**vacuole-related protein 17 (VAC17) in Saccharomyces cerevisiae**

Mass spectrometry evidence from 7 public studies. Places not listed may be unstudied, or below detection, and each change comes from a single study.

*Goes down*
Zeocin vs untreated, in wild-type cells — chromatin fraction of alpha-factor G1-arrested Saccharomyces cerevisiae cells — 1.5-fold (n=3)
rrp6 deletion vs wild type, both naive — Saccharomyces cerevisiae BY4741 rrp6 deletion cells vs Saccharomyces cerevisiae BY4741 wild-type cells — 2.9-fold (n=4)
2 h glycerol at 37°C vs glucose, wild type — Saccharomyces cerevisiae BY4741 cells — quantified only in WT glucose (n=4)
desiccated and rehydrated soluble fraction vs total lysate — clarified lysate of Saccharomyces cerevisiae BY4742 cells from log-phase culture — quantified only in total lysate (n=3)

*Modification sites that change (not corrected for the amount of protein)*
S119 phosphorylation (P25591): nitrogen starvation vs exponential growth, wild type — Saccharomyces cerevisiae wild-type cells grown in synthetic dextrose complete medium — 1.7-fold lower (n=6)
S178 phosphorylation (P25591): nitrogen starvation vs exponential growth, wild type — Saccharomyces cerevisiae wild-type cells grown in synthetic dextrose complete medium — 3.4-fold lower (n=6)
S269 phosphorylation (P25591): starvation vs exponential growth — Saccharomyces cerevisiae BY4741 cells — 8.1-fold lower (n=2)
S272 phosphorylation (P25591): heat shock vs exponential growth, both untreated — Saccharomyces cerevisiae cells grown in SD medium — quantified only in heat shock untreated (n=3)